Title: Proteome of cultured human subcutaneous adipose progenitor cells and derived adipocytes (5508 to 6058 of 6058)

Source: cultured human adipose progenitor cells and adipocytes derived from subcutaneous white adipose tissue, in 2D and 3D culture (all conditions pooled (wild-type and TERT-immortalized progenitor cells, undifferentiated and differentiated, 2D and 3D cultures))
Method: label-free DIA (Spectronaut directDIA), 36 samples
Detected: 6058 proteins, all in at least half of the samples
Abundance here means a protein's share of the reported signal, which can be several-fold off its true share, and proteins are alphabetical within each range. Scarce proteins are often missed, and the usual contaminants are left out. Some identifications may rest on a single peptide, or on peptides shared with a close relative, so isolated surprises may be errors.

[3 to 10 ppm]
ABCA8
ABL2
AMACR
ANKRD54
AP4B1
AP5Z1
APC2
APOBEC3C
ARHGEF11
ARID2
ATF7
B3GALT6
BANP
BCAS3
BRD9
C17orf75
C19orf53
C1orf43
CASKIN2
CBL
CBX8
CDC123
CDC40
CEP43
CERCAM
CLEC16A
CMC4
CNOT7
COL6A6
CPT1B
CRIP2
CXXC1
DCUN1D2
DDA1
DDX55
DDX59
DGKZ
DNASE1L1
DNMT1
DOP1B
DTNBP1
ECM1
ELF1
ELP6
EML1
ENSG00000284057
FAM118A
FBXL15
FBXO30
FGR
FPGS
FUCA2
GRAMD4
GSPT2
GTF2A2
GTF2E1
GTF3C4
HACD1
HSPB2
IFI35
INTS1
IRF4
ITPK1
ITPKC
KHDC4
KHNYN
KPTN
KRT19
LMOD1
LRRC8A
MAPKAPK3
MATN2
MED19
MKNK2
NDC1
NDOR1
NELFCD
NFKBIA
NR1H2/NR1H3
NTM
OGFOD3
ORAI1
PAG1
PARP16
PDE1B
PET117
PGGHG
PHF14
PIKFYVE
PMP2
POGK
POLR3D
POM121
PRELID3B
PYGM
RAB27A
RAB30
RAB34
RABGAP1L
RAD1
RASAL2
RGS19
RREB1
RSBN1L
S100A8
SAMD4B
SCARA5
SDHAF1
SESN1
SIKE1
SLC43A2
SLC44A2
SNX11
SNX14
SORBS2
SSC5D
STEAP1
STK16
STXBP2
STXBP5
SYTL2
TAF5
TCF12
TDRD3
TDRKH
TECPR2
THADA
TLE3
TMEM181
TMEM209
TMEM63B
TMEM68
UBE4B
UBL3
URB1
USP13
USP20
UTP6
VASN
WDR47
WDR59
ZFYVE21
ZKSCAN1
ZNF598

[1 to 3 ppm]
ACSM3
ACTR8
ACVR1C
ADAMTS15
ADCK5
AGAP3
AKAP11
AKAP8
ALKBH3
AMOTL1
ANAPC13
ANAPC4
ANKHD1
ANKRD46
ANKRD52
AP1M2
APC
APCDD1
ARFIP2
ARHGAP20
ARHGEF10
ARID4B
ARMCX1
ARMH3
ARSK
AS3MT
ASF1A
ATG2A
ATR
B4GALT7
BAP1
BICRA
BMPR2
BOD1L1
BOK
BRAT1
BTBD2
BTN2A1
BTN3A3
C1GALT1C1
C1R
C4orf33
CAMSAP1
CBX4
CCNH
CCNT2
CDK13
CDK2
CDKN1A
CDKN2AIP
CEMIP2
CENPB
CENPC
CEP250
CEP97
CFAP97
CHAC2
CHFR
CIAO2A
CIC
CLK2
CLK4
CMIP
CMSS1
CNOT11
COA5
COL28A1
CRISPLD2
CTU1
CTU2
CWC22
CYP27A1
CYTH1
DCAF6
DENND10
DGKQ
DIP2A
DMGDH
DNAJC1
DOCK10
DPH1
DPY19L3
DSP
DYM
DYNC2H1
EDIL3
EDNRB
EHMT1
EHMT2
EIF2AK3
ELP5
EMILIN2
ENC1
ENGASE
ENPEP
EP400
EPG5
EPHX2
ERCC5
ESRRA
FAM107B
FASTKD3
FAT4
FBXL18
FBXO11
FBXO45
FBXW11
FBXW2
FLCN
FMNL3
FNBP1
FNDC3B
FOXJ3
FRS2
GALNT1
GALNT4
GATAD2A
GLT8D1
GNA12
GNPTAB
GOLT1B
GPR180
GPR89A/GPR89B
GSE1
GTF3C6
GXYLT2
HACE1
HAUS8
HCFC2
HDAC4
HEATR5B
HERPUD2
HIP1R
HIRA
HMGXB4
HOXB8/HOXC8
HPS3
IFI30
IFIT1
IFT140
IFT46
IGFBP7
INIP
INO80
INO80C
INPP4A
INTS11
INTS14
INTS2
IRAK1
ISG20L2
ITGA4
ITPRIP
JAM3
JMJD8
JUP
KAT7
KATNB1
KCTD3
KCTD7
KDM1B
KDM5A
KIAA1217
KIF1C
KLHDC2
LARP1B
LIMD1
LPCAT1
LPCAT2
LPIN3
LRIG2
LRRC8D
LVRN
LYN
LYST
LZTR1
MACO1
MAEA
MAGI1
MAP2K5
MAP7D3
MARF1
MAST2
MAU2
MCM6
MDC1
MED10
MED22
MED24
MED27
MED31
MEF2C
MEIS3P1/MEIS1/MEIS2
MFSD9
MGMT
MICU3
MON1B
MORC2
MORF4L1
MPPE1
MRM2
MROH1
MSH6
MSRB2
MTMR14
MTNAP1
MTO1
MTRFR
MYLK
NAA16
NAA38
NAALADL2
NAP1L5
NDEL1
NDST1
NDST2
NEDD1
NEK1
NF1
NFIL3
NFKBIB
NFRKB
NHSL1
NOP9
NPR2
NR2C2
NRAC
NSMAF
NVL
OAS2
OASL
OGFOD2
OSBPL5
PAFAH2
PARP9
PAXX
PCDH7
PCIF1
PCMTD1
PCNX1
PCSK5
PDSS1
PER1
PGAP1
PIGN
PIK3R2
PITPNM1
PKP4
PLCXD1
PLD1
PLEKHM2
PLXNA3
PLXNB1
POLR1F
POT1
PPP1R37
PPP2R5B
PPP2R5E
PPP3CB
PRKAA2
PRMT3
PRODH
PXMP4
RAD54L2
RAD9A
RALGAPA2
RANBP6
RASA3
RASSF4
RBM24/RBM38
RBM34
RBM5
RBPJ
REPIN1
RFC3
RIC1
RIF1
RIOK1
RIOK3
RNASEH1
RNASEL
RND3
RNF11
RNF135
RNF14
RNF168
ROR1
RPP21
RPP38
RPS6KB2
RSBN1
RXRB
SACS
SAV1
SCAF1
SELENOO
SEPTIN5
SERPINE2
SGTB
SH3BP5L
SHARPIN
SLC2A10
SLC2A3
SLC38A9
SLC41A1
SLC45A1
SLC67A1
SMC5
SMCR8
SMPDL3A
SMYD2
SNAP47
SNX13
SPATS2
SPEN
SPRY4
SRFBP1
SSBP2/SSBP3
STK17B
SUSD2
SUZ12
SYBU
SYNJ2BP-COX16
TAF10
TAF6L
TANGO6
TASOR
TBC1D20
TCAF1
TDP1
TENM3
TFCP2
THAP11
TIMP3
TLCD4
TMCO3
TMEM106B
TMOD1
TNFAIP2
TOP3A
TP53INP1
TRAF3IP1
TRIM27
TRIM3
TRIM65
TRIP13
TSC22D1
TTC21B
TTC39B
TTC5
TTC7A
TTC8
TTI1
TUSC1
TUT1
UBA52
UBE3B
ULK3
UPP1
URGCP
USP34
USP46
USP48
UXT
VAV3
VPS13B
VPS72
VRK3
VWF
WDR20
WDR83
WRN
WRNIP1
YAF2
YOD1
YTHDC2
ZCCHC17
ZGPAT
ZHX2
ZMIZ1
ZNF24
ZNF451
ZNF460
ZNF511
ZSWIM8

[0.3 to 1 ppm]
CASP10
DUS1L
DVL2
DYNC2LI1
EVI5L
GPSM1
HPDL
IL1R1
MAP3K4
MTFR1
NSMCE1
OSCP1
PATL1
PVR
SMARCAD1
TAF1C
TASOR2
TCF20
TCTN3
TMEM87B
TRAM2
TRPS1